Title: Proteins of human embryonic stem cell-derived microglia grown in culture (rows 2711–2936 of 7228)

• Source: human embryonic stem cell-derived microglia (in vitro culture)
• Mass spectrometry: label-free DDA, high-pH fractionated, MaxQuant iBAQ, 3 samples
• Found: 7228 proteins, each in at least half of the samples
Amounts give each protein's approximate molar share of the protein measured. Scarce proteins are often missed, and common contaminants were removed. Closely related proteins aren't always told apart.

symbol	description	abundance (ppm)
CYBRD1	Plasma membrane ascorbate-dependent reductase CYBRD1	24
TAP2	Antigen peptide transporter 2	24
TWSG1	Twisted gastrulation protein homolog 1	24
ZFPL1	Zinc finger protein-like 1	24
SUPT5H	Transcription elongation factor SPT5	24
TPRG1L	Tumor protein p63-regulated gene 1-like protein	24
RPP30	Ribonuclease P protein subunit p30	24
SCRN2	Secernin-2	24
MOSPD2	Motile sperm domain-containing protein 2	24
CHCHD1	Small ribosomal subunit protein mS37	24
DEF6	Differentially expressed in FDCP 6 homolog	24
GALNT1	Polypeptide N-acetylgalactosaminyltransferase 1	24
ACTL6A	Actin-like protein 6A	24
ACSF3	Malonate--CoA ligase ACSF3, mitochondrial	24
SLC25A40	Mitochondrial glutathione transporter SLC25A40	24
QSOX1	Sulfhydryl oxidase 1	24
TBK1	Serine/threonine-protein kinase TBK1	24
ABHD16A	Phosphatidylserine lipase ABHD16A	24
DTD1	D-aminoacyl-tRNA deacylase 1	24
MRPS5	Small ribosomal subunit protein uS5m	24
TRAPPC4	Trafficking protein particle complex subunit 4	24
CHCHD2/CHCHD2P9	Coiled-coil-helix-coiled-coil-helix domain-containing protein 2	24
WDR82	WD repeat-containing protein 82	24
ARFGAP3	ADP-ribosylation factor GTPase-activating protein 3	24
MRPS28	Small ribosomal subunit protein bS1m	24
CD33	Myeloid cell surface antigen CD33	24
SLC38A2	Sodium-coupled neutral amino acid symporter 2	24
STRN4	Striatin-4	24
SNCG	Gamma-synuclein	24
PTPRJ	Receptor-type tyrosine-protein phosphatase eta	24
RABEP1	Rab GTPase-binding effector protein 1	24
COA3	Cytochrome c oxidase assembly factor 3 homolog, mitochondrial	24
THEM6	Protein THEM6	24
POLDIP3	Polymerase delta-interacting protein 3	24
SIRT2	NAD-dependent protein deacetylase sirtuin-2	24
PIP4K2C	Phosphatidylinositol 5-phosphate 4-kinase type-2 gamma	24
PTPN7	Tyrosine-protein phosphatase non-receptor type 7	24
MSMO1	Methylsterol monooxygenase 1	24
HAVCR2	Hepatitis A virus cellular receptor 2	24
CCAR1	Cell division cycle and apoptosis regulator protein 1	24
POLR2G	DNA-directed RNA polymerase II subunit RPB7	24
UBE2G2	Ubiquitin-conjugating enzyme E2 G2	24
NDUFB11	NADH dehydrogenase [ubiquinone] 1 beta subcomplex subunit 11, mitochondrial	24
SLC12A9	Solute carrier family 12 member 9	24
DENND4C	DENN domain-containing protein 4C	24
TLR2	Toll-like receptor 2	23
CHLSN	Protein cholesin	23
CCDC43	Coiled-coil domain-containing protein 43	23
SDC2	Syndecan-2	23
PET100	Protein PET100 homolog, mitochondrial	23
IKBKG	NF-kappa-B essential modulator	23
MRPL23	Large ribosomal subunit protein uL23m	23
NEMF	Ribosome quality control complex subunit NEMF	23
TRAPPC6B	Trafficking protein particle complex subunit 6B	23
ERLIN1	Erlin-1	23
MDK	Midkine	23
SF3A2	Splicing factor 3A subunit 2	23
TBRG4	FAST kinase domain-containing protein 4	23
MRPS9	Small ribosomal subunit protein uS9m	23
GTPBP4	GTP-binding protein 4	23
TNFAIP2	Tumor necrosis factor alpha-induced protein 2	23
P3H1	Prolyl 3-hydroxylase 1	23
NENF	Neudesin	23
CHMP1A	Charged multivesicular body protein 1a	23
TMEM38B	Trimeric intracellular cation channel type B	23
TFCP2	Alpha-globin transcription factor CP2	23
ADAP2	Arf-GAP with dual PH domain-containing protein 2	23
PROCR	Endothelial protein C receptor	23
TFAM	Transcription factor A, mitochondrial	23
ABCD3	ATP-binding cassette sub-family D member 3	23
VTI1A	Vesicle transport through interaction with t-SNAREs homolog 1A	23
VPS13C	Intermembrane lipid transfer protein VPS13C	23
RIC8A	Chaperone Ric-8A	23
POFUT1	GDP-fucose protein O-fucosyltransferase 1	23
WIPI1	WD repeat domain phosphoinositide-interacting protein 1	23
SNW1	SNW domain-containing protein 1	23
ARGLU1	Arginine and glutamate-rich protein 1	23
SETD3	Actin-histidine N-methyltransferase	23
MRPL58	Large ribosomal subunit protein mL62	23
CBS	Cystathionine beta-synthase	23
DRAM2	DNA damage-regulated autophagy modulator protein 2	23
PNPLA6	Patatin-like phospholipase domain-containing protein 6	23
TNPO3	Transportin-3	23
MRPS25	Small ribosomal subunit protein mS25	23
NMNAT1	Nicotinamide/nicotinic acid mononucleotide adenylyltransferase 1	23
DENND10/DENND10P1	DENN domain-containing protein 10	23
EPB41L1	Band 4.1-like protein 1	23
THYN1	Thymocyte nuclear protein 1	23
PPP1R21	Protein phosphatase 1 regulatory subunit 21	23
MRPL28	Large ribosomal subunit protein bL28m	23
POTEE	POTE ankyrin domain family member E	23
YTHDF2	YTH domain-containing family protein 2	22
MRPS2	Small ribosomal subunit protein uS2m	22
SART1	U4/U6.U5 tri-snRNP-associated protein 1	22
TRMT112	Multifunctional methyltransferase subunit TRM112-like protein	22
GTF2F1	General transcription factor IIF subunit 1	22
NUP43	Nucleoporin Nup43	22
FAM114A2	Protein FAM114A2	22
MIPEP	Mitochondrial intermediate peptidase	22
COX7A2	Cytochrome c oxidase subunit 7A2, mitochondrial	22
SAMSN1	SAM domain-containing protein SAMSN-1	22
TMEM106A	Transmembrane protein 106A	22
LUC7L3	Luc7-like protein 3	22
TRIM72	Tripartite motif-containing protein 72	22
RNF14	E3 ubiquitin-protein ligase RNF14	22
SIPA1	Signal-induced proliferation-associated protein 1	22
TOR4A	Torsin-4A	22
CCZ1/CCZ1B	Vacuolar fusion protein CCZ1 homolog	22
MRPL21	Large ribosomal subunit protein bL21m	22
PLXNB2	Plexin-B2	22
MMP19	Matrix metalloproteinase-19	22
PLGRKT	Plasminogen receptor (KT)	22
SEC24B	Protein transport protein Sec24B	22
CDK4	Cyclin-dependent kinase 4	22
WDR26	WD repeat-containing protein 26	22
SEC11C	Signal peptidase complex catalytic subunit SEC11C	22
IMPDH1	Inosine-5'-monophosphate dehydrogenase 1	22
STAT5A	Signal transducer and activator of transcription 5A	22
VPS33B	Vacuolar protein sorting-associated protein 33B	22
CDKN2AIP	CDKN2A-interacting protein	22
ARPIN	Arpin	22
SPATS2L	SPATS2-like protein	22
PRRC2C	Protein PRRC2C	22
JPT1	Jupiter microtubule associated homolog 1	22
RAP2A	Ras-related protein Rap-2a	22
ACOT11	Acyl-coenzyme A thioesterase 11	22
DNAJC11	DnaJ homolog subfamily C member 11	22
SMC3	Structural maintenance of chromosomes protein 3	22
EIF2B3	Translation initiation factor eIF2B subunit gamma	22
UNC45A	Protein unc-45 homolog A	22
BCKDHA	2-oxoisovalerate dehydrogenase subunit alpha, mitochondrial	22
CAB39L	Calcium-binding protein 39-like	22
ISCU	Iron-sulfur cluster assembly enzyme ISCU	22
PTK2B	Protein-tyrosine kinase 2-beta	22
RANBP3	Ran-binding protein 3	22
RGS14	Regulator of G-protein signaling 14	22
GNL3	Guanine nucleotide-binding protein-like 3	22
C19orf53	Leydig cell tumor 10 kDa protein homolog	22
KIFBP	KIF-binding protein	22
DAGLB	Diacylglycerol lipase-beta	22
EPS15L1	Epidermal growth factor receptor substrate 15-like 1	22
SPTAN1	Spectrin alpha chain, non-erythrocytic 1	22
CKLF	Chemokine-like factor	22
CUL5	Cullin-5	22
RNF126	E3 ubiquitin-protein ligase RNF126	21
FNDC3A	Fibronectin type-III domain-containing protein 3A	21
SCO2	Protein SCO2 homolog, mitochondrial	21
TMEM160	Transmembrane protein 160	21
FLYWCH2	FLYWCH family member 2	21
PES1	Pescadillo homolog	21
ARMC10	Armadillo repeat-containing protein 10	21
RHOT1	Mitochondrial Rho GTPase 1	21
TBCE	Tubulin-specific chaperone E	21
RAB11FIP1	Rab11 family-interacting protein 1	21
MRI1	Methylthioribose-1-phosphate isomerase	21
TSC22D4	TSC22 domain family protein 4	21
NIF3L1	NIF3-like protein 1	21
SMARCA5	SWI/SNF-related matrix-associated actin-dependent regulator of chromatin subfamily A member 5	21
NUP155	Nuclear pore complex protein Nup155	21
SART3	Spliceosome associated factor 3, U4/U6 recycling protein	21
BAK1	Bcl-2 homologous antagonist/killer	21
SMAP1	Stromal membrane-associated protein 1	21
TTYH2	Protein tweety homolog 2	21
NUP210	Nuclear pore membrane glycoprotein 210	21
NEURL4	Neuralized-like protein 4	21
SMC1A	Structural maintenance of chromosomes protein 1A	21
LNPK	Endoplasmic reticulum junction formation protein lunapark	21
CHD4	Chromodomain-helicase-DNA-binding protein 4	21
NUP107	Nuclear pore complex protein Nup107	21
LRCH1	Leucine-rich repeat and calponin homology domain-containing protein 1	21
NUFIP2	FMR1-interacting protein NUFIP2	21
SRRM1	Serine/arginine repetitive matrix protein 1	21
SLC7A8	Large neutral amino acids transporter small subunit 2	21
PPP2R5A	Serine/threonine-protein phosphatase 2A 56 kDa regulatory subunit alpha isoform	21
RIGI	Antiviral innate immune response receptor RIG-I	21
SLC49A4	Solute carrier family 49 member 4	21
ECPAS	Proteasome adapter and scaffold protein ECM29	21
NCBP1	Nuclear cap-binding protein subunit 1	21
PPP1CC	Serine/threonine-protein phosphatase PP1-gamma catalytic subunit	21
BORCS5	BLOC-1-related complex subunit 5	21
ARSA	Arylsulfatase A	21
PRG3	Proteoglycan 3	21
ARHGAP30	Rho GTPase-activating protein 30	21
CEBPG	CCAAT/enhancer-binding protein gamma	21
MT-ND4	NADH-ubiquinone oxidoreductase chain 4	21
TBL1XR1	F-box-like/WD repeat-containing protein TBL1XR1	21
CEBPA	CCAAT/enhancer-binding protein alpha	21
CPNE2	Copine-2	21
ROCK1	Rho-associated protein kinase 1	21
ZNF428	Zinc finger protein 428	21
ETFDH	Electron transfer flavoprotein-ubiquinone oxidoreductase, mitochondrial	21
SPRYD7	SPRY domain-containing protein 7	21
BASP1	Brain acid soluble protein 1	21
MCM7	DNA replication licensing factor MCM7	21
GNPNAT1	Glucosamine 6-phosphate N-acetyltransferase	21
FNTB	Protein farnesyltransferase subunit beta	21
CTBP2	C-terminal-binding protein 2	21
TBC1D5	TBC1 domain family member 5	21
ALG2	Alpha-1,3/1,6-mannosyltransferase ALG2	21
EXOC8	Exocyst complex component 8	21
ZFYVE16	Zinc finger FYVE domain-containing protein 16	21
DGLUCY	D-glutamate cyclase, mitochondrial	21
RANBP2	E3 SUMO-protein ligase RanBP2	21
PTPN23	Tyrosine-protein phosphatase non-receptor type 23	21
CASP7	Caspase-7	21
EDC4	Enhancer of mRNA-decapping protein 4	21
PPID	Peptidyl-prolyl cis-trans isomerase D	21
CRYZL1	Quinone oxidoreductase-like protein 1	21
MRPS16	Small ribosomal subunit protein bS16m	21
WDR37	WD repeat-containing protein 37	21
MRPS31	Small ribosomal subunit protein mS31	21
BAG5	BAG family molecular chaperone regulator 5	21
LRRC40	Leucine-rich repeat-containing protein 40	21
C3AR1	C3a anaphylatoxin chemotactic receptor	21
CD2BP2	CD2 antigen cytoplasmic tail-binding protein 2	21
EXOSC8	Exosome complex component RRP43	21
RBBP9	Serine hydrolase RBBP9	21
EXOSC6	Exosome complex component MTR3	21
MBP	Myelin basic protein	21
WIPI2	WD repeat domain phosphoinositide-interacting protein 2	21
MYBBP1A	Myb-binding protein 1A	21
STAT6	Signal transducer and activator of transcription 6	20
MKNK1	MAP kinase-interacting serine/threonine-protein kinase 1	20
DIPK2A	Divergent protein kinase domain 2A	20
PRPF4	U4/U6 small nuclear ribonucleoprotein Prp4	20
PTDSS1	Phosphatidylserine synthase 1	20